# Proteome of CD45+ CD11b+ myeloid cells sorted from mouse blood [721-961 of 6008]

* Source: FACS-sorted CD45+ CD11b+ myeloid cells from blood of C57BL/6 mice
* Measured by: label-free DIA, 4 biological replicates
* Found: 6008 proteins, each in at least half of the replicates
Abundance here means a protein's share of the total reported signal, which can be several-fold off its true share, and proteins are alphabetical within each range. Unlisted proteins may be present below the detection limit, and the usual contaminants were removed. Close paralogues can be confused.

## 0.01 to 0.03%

| Gene name | Protein name |
| --- | --- |
| Acot7 | Cytosolic acyl coenzyme A thioester hydrolase |
| Actr1a | Alpha-centractin |
| Adsl | Adenylosuccinate lyase |
| Agpat3 | 1-acyl-sn-glycerol-3-phosphate acyltransferase gamma |
| Aldob | Fructose-bisphosphate aldolase B |
| Angptl3 | Angiopoietin-related protein 3 |
| Ankrd44 | Serine/threonine-protein phosphatase 6 regulatory ankyrin repeat subunit B |
| Anxa4 | Annexin A4 |
| Apex1 | DNA repair nuclease/redox regulator APEX1 |
| Arcn1 | Coatomer subunit delta |
| Arf6 | ADP-ribosylation factor 6 |
| Arfgef2 | Brefeldin A-inhibited guanine nucleotide-exchange protein 2 |
| Arhgap1 | Rho GTPase-activating protein 1 |
| Arhgap30 | Rho GTPase activating protein 30 |
| Atrn | Attractin |
| Bcas3 | BCAS3 microtubule associated cell migration factor |
| Bin2 | Bridging integrator 2 |
| Birc6 | Dual E2 ubiquitin-conjugating enzyme/E3 ubiquitin-protein ligase BIRC6 |
| Brix1 | Ribosome biogenesis protein BRX1 homolog |
| Calm1/Calm2/Calm3 | Calmodulin-1 |
| Casp3 | Caspase-3 |
| Cbl | E3 ubiquitin-protein ligase CBL |
| Ccdc12 | Coiled-coil domain-containing protein 12 |
| Cct5 | T-complex protein 1 subunit epsilon |
| Cct7 | T-complex protein 1 subunit eta |
| Celf2 | CUGBP Elav-like family member 2 |
| Chmp4b | Charged multivesicular body protein 4b |
| Ckap4 | Cytoskeleton-associated protein 4 |
| Cnbp | CCHC-type zinc finger nucleic acid binding protein |
| Cnot1 | CCR4-NOT transcription complex subunit 1 |
| Colec10 | Collectin-10 |
| Copa | Coatomer subunit alpha |
| Csgalnact2 | Chondroitin sulfate N-acetylgalactosaminyltransferase 2 |
| Csk | Tyrosine-protein kinase CSK |
| Csnk2a1 | Casein kinase II subunit alpha |
| Csrp1 | Cysteine and glycine-rich protein 1 |
| Cstdc4 | Cystatin domain containing 4 |
| Ctsb | Cathepsin B |
| Ddx3x | ATP-dependent RNA helicase DDX3X |
| Ddx6 | Probable ATP-dependent RNA helicase DDX6 |
| Def6 | Differentially expressed in FDCP 6 |
| Derl1 | Derlin-1 |
| Eed | Polycomb protein EED |
| Eif4a3 | Eukaryotic initiation factor 4A-III |
| Elmo1 | Engulfment and cell motility protein 1 |
| Enpp2 | Autotaxin |
| Erp29 | Endoplasmic reticulum resident protein 29 |
| Esd | S-formylglutathione hydrolase |
| Esyt2 | Extended synaptotagmin-2 |
| Fau | Ubiquitin-like FUBI-ribosomal protein eS30 fusion protein |
| Fga | Fibrinogen alpha chain |
| Fgd3 | FYVE, RhoGEF and PH domain-containing protein 3 |
| Fpr2 | Formyl peptide receptor 2 |
| Get3 | ATPase GET3 |
| Gfpt1 | Glutamine--fructose-6-phosphate aminotransferase [isomerizing] 1 |
| Gga1 | ADP-ribosylation factor-binding protein GGA1 |
| Gimap4 | GTPase IMAP family member 4 |
| Gmip | GEM-interacting protein |
| Gnas | Guanine nucleotide-binding protein G(s) subunit alpha isoforms short |
| Gnpda1 | Glucosamine-6-phosphate deaminase 1 |
| Grk2 | Beta-adrenergic receptor kinase 1 |
| Gsdmd | Gasdermin-D |
| Gsta3 | Glutathione S-transferase A3 |
| H2-D1 | Histocompatibility 2, D region locus 1 |
| Hadhb | Trifunctional enzyme subunit beta, mitochondrial |
| Heph | Hephaestin |
| Hexb | Beta-hexosaminidase subunit beta |
| Hspa9 | Stress-70 protein, mitochondrial |
| Idh2 | Isocitrate dehydrogenase [NADP], mitochondrial |
| Impa1 | Inositol-1-monophosphatase |
| Isg20 | Interferon-stimulated gene 20 kDa protein |
| Itgal | Integrin alpha-L |
| Kctd12 | Potassium channel tetramerisation domain containing 12 |
| Lamp1 | Lysosome-associated membrane glycoprotein 1 |
| Lgals8 | Galectin-8 |
| Litaf | Lipopolysaccharide-induced tumor necrosis factor-alpha factor homolog |
| Lrrc8a | Volume-regulated anion channel subunit LRRC8A |
| Map2k3 | Dual specificity mitogen-activated protein kinase kinase 3 |
| Mapk13 | Mitogen-activated protein kinase 13 |
| Mcemp1 | Mast cell-expressed membrane protein 1 |
| Mgst1 | Microsomal glutathione S-transferase 1 |
| Mob1b/Mob1a | MOB kinase activator 1B |
| Mtch2 | Mitochondrial carrier homolog 2 |
| Mybbp1a | Myb-binding protein 1A |
| Naa15 | N(alpha)-acetyltransferase 15, NatA auxiliary subunit |
| Naip2 | Baculoviral IAP repeat-containing protein 1b |
| Nars1 | Asparagine--tRNA ligase, cytoplasmic |
| Npepps | Puromycin-sensitive aminopeptidase |
| Nrp2 | Neuropilin-2 |
| Olfm4 | Olfactomedin-4 |
| Ostc | Oligosaccharyltransferase complex subunit OSTC |
| Pdcd6ip | Programmed cell death 6-interacting protein |
| Pebp1 | Phosphatidylethanolamine-binding protein 1 |
| Pik3cd | Phosphatidylinositol 4,5-bisphosphate 3-kinase catalytic subunit delta isoform |
| Plcb2 | 1-phosphatidylinositol 4,5-bisphosphate phosphodiesterase beta-2 |
| Prpf8 | Pre-mRNA-processing-splicing factor 8 |
| Psma3 | Proteasome subunit alpha type-3 |
| Psmd13 | 26S proteasome non-ATPase regulatory subunit 13 |
| Psmd7 | 26S proteasome non-ATPase regulatory subunit 7 |
| Ptpn12 | Tyrosine-protein phosphatase non-receptor type 12 |
| Pyhin1 | Pyrin and HIN domain-containing protein 1 |
| Qsox1 | Sulfhydryl oxidase 1 |
| Rab21 | Ras-related protein Rab-21 |
| Ralb | Ras-related protein Ral-B |
| Raly | RNA-binding protein Raly |
| Rbmxl1 | RNA binding motif protein, X-linked-like-1 |
| Rer1 | Protein RER1 |
| Rin3 | Ras and Rab interactor 3 |
| Riox2 | Ribosomal oxygenase 2 |
| Rnf7l | RING-box protein 2 |
| Rnpep | Aminopeptidase B |
| Rp2 | Protein XRP2 |
| Rpl10 | Large ribosomal subunit protein uL16 |
| Rpl13a | Large ribosomal subunit protein uL13 |
| Rpl15 | Large ribosomal subunit protein eL15 |
| Rpl17 | Large ribosomal subunit protein uL22 |
| Rpl18a | Large ribosomal subunit protein eL20 |
| Rpl24 | Large ribosomal subunit protein eL24 |
| Rpl29 | Large ribosomal subunit protein eL29 |
| Rpl31 | Large ribosomal subunit protein eL31 |
| Rpl5 | Large ribosomal subunit protein uL18 |
| Rpl6 | Large ribosomal subunit protein eL6 |
| Rps17 | Small ribosomal subunit protein eS17 |
| Rps26 | Small ribosomal subunit protein eS26 |
| Sar1a | small monomeric GTPase |
| Sash3 | SAM and SH3 domain-containing protein 3 |
| Scp2 | Sterol carrier protein 2 |
| Sec61b | Protein transport protein Sec61 subunit beta |
| Selenoh | Selenoprotein H |
| Septin6 | Septin-6 |
| Sp3 | Transcription factor Sp3 |
| Spcs2 | Signal peptidase complex subunit 2 |
| Spon1 | Spondin-1 |
| Sqor | Sulfide:quinone oxidoreductase, mitochondrial |
| Srsf10 | Serine/arginine-rich splicing factor 10 |
| Ssb | Lupus La protein homolog |
| Stag1 | Cohesin subunit SA-1 |
| Stk26 | Serine/threonine-protein kinase 26 |
| Surf4 | Surfeit locus protein 4 |
| Tbc1d15 | TBC1 domain family member 15 |
| Tf | Serotransferrin |
| Thrap3 | Thyroid hormone receptor-associated protein 3 |
| Tma7 | Translation machinery-associated protein 7 |
| Tmem43 | Transmembrane protein 43 |
| Tmx4 | Thioredoxin-related transmembrane protein 4 |
| Trim33 | E3 ubiquitin-protein ligase TRIM33 |
| Trrap | Transformation/transcription domain-associated protein |
| Uevld | Ubiquitin-conjugating enzyme E2 variant 3 |
| Usp24 | Ubiquitin carboxyl-terminal hydrolase 24 |
| Usp39 | Ubiquitin carboxyl-terminal hydrolase 39 |
| Vat1 | Synaptic vesicle membrane protein VAT-1 homolog |
| Vps13c | Intermembrane lipid transfer protein VPS13C |
| Vps18 | Vacuolar protein sorting-associated protein 18 homolog |
| Vps26b | Vacuolar protein sorting-associated protein 26B |
| Zmpste24 | CAAX prenyl protease 1 homolog |
| Znf22 | Zinc finger protein 22 |
| Zswim8 | Zinc finger SWIM domain-containing protein 8 |

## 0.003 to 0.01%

| Gene | Description |
| --- | --- |
| Acot9 | Acyl-coenzyme A thioesterase 9, mitochondrial |
| Aldh3a2 | Aldehyde dehydrogenase |
| Aqp1 | Aquaporin-1 |
| Asah1 | Acid ceramidase |
| Atp5mk | ATP synthase F(0) complex subunit k, mitochondrial |
| B4galt1 | Beta-1,4-galactosyltransferase 1 |
| Bak1 | Bcl-2 homologous antagonist/killer |
| Bcap31 | B-cell receptor-associated protein 31 |
| Bcl2l13 | Bcl-2-like protein 13 |
| Carhsp1 | Calcium-regulated heat stable protein 1 |
| Cntrl | Centriolin |
| Cpne1 | Copine-1 |
| Cpsf7 | Cleavage and polyadenylation specificity factor subunit 7 |
| Ddost | Dolichyl-diphosphooligosaccharide--protein glycosyltransferase 48 kDa subunit |
| Dld | Dihydrolipoyl dehydrogenase, mitochondrial |
| Dnajc19 | Mitochondrial import inner membrane translocase subunit TIM14 |
| Eif4g2 | Eukaryotic translation initiation factor 4 gamma 2 |
| Eif5 | Eukaryotic translation initiation factor 5 |
| Elavl1 | ELAV-like protein 1 |
| Ero1a | ERO1-like protein alpha |
| Etfa | Electron transfer flavoprotein subunit alpha, mitochondrial |
| Fap | Prolyl endopeptidase FAP |
| Fen1 | Flap endonuclease 1 |
| Fh | Fumarate hydratase, mitochondrial |
| Flnc | Filamin-C |
| Ftl1 | Ferritin |
| Ganab | Neutral alpha-glucosidase AB |
| Gdi1 | Rab GDP dissociation inhibitor alpha |
| Gpx4 | Phospholipid hydroperoxide glutathione peroxidase GPX4 |
| Gstp1 | Glutathione S-transferase P 1 |
| Helb | DNA helicase B |
| Hexa | Beta-hexosaminidase subunit alpha |
| Hnrnpr | Heterogeneous nuclear ribonucleoprotein Q |
| Hnrnpul1 | Heterogeneous nuclear ribonucleoprotein U-like protein 1 |
| Hpd | 4-hydroxyphenylpyruvate dioxygenase |
| Igf2 | Insulin-like growth factor 2 |
| Inpp5j | Phosphatidylinositol 4,5-bisphosphate 5-phosphatase A |
| Klra8 | Killer cell lectin-like receptor 8 |
| Lrrc59 | Leucine-rich repeat-containing protein 59 |
| Lyn | Tyrosine-protein kinase Lyn |
| Mapk14 | Mitogen-activated protein kinase 14 |
| Mios | GATOR2 complex protein MIOS |
| Mpp1 | 55 kDa erythrocyte membrane protein |
| Mrpl1 | Large ribosomal subunit protein uL1m |
| Msra | Mitochondrial peptide methionine sulfoxide reductase |
| Myadm | Myeloid-associated differentiation marker |
| Myo5a | Unconventional myosin-Va |
| Nap1l4 | Nucleosome assembly protein 1-like 4 |
| Phgdh | D-3-phosphoglycerate dehydrogenase |
| Pirb | Paired immunoglobulin-like receptor B |
| Plin3 | Perilipin-3 |
| Ppp1ca | Serine/threonine-protein phosphatase PP1-alpha catalytic subunit |
| Prex1 | Phosphatidylinositol 3,4,5-trisphosphate-dependent Rac exchanger 1 protein |
| Psmb4 | Proteasome subunit beta type-4 |
| Psmb8 | Proteasome subunit beta type-8 |
| Psmc5 | 26S proteasome regulatory subunit 8 |
| Psmd2 | 26S proteasome non-ATPase regulatory subunit 2 |
| Pxn | Paxillin |
| Rapgef1 | CRK SH3-binding GNRP |
| Raver1 | Ribonucleoprotein PTB-binding 1 |
| Rpia | Ribose-5-phosphate isomerase |
| Rpl34 | Large ribosomal subunit protein eL34 |
| Rps23 | Small ribosomal subunit protein uS12 |
| Rps6 | Small ribosomal subunit protein eS6 |
| Ruvbl1 | RuvB-like 1 |
| Scamp2 | Secretory carrier-associated membrane protein 2 |
| Sf3b2 | Splicing factor 3B subunit 2 |
| Sh3kbp1 | SH3 domain-containing kinase-binding protein 1 |
| Snrpa1 | U2 small nuclear ribonucleoprotein A' |
| Snrpd1 | Small nuclear ribonucleoprotein Sm D1 |
| Snx12 | Sorting nexin 12 |
| Stxbp3 | Syntaxin-binding protein 3 |
| Tnxb | Tenascin XB |
| Tra2b | Transformer-2 protein homolog beta |
| Tufm | Elongation factor Tu, mitochondrial |
| Ube2i | SUMO-conjugating enzyme UBC9 |
| Ubr4 | E3 ubiquitin-protein ligase UBR4 |
| Ubtf | Nucleolar transcription factor 1 |
| Uqcr10 | Cytochrome b-c1 complex subunit 9 |
| Vars1 | Valine--tRNA ligase |
| Vav1 | Proto-oncogene vav |
| Vps4b | Vacuolar protein sorting-associated protein 4B |
| Vrk1 | Serine/threonine-protein kinase VRK1 |
| Xpo1 | Exportin-1 |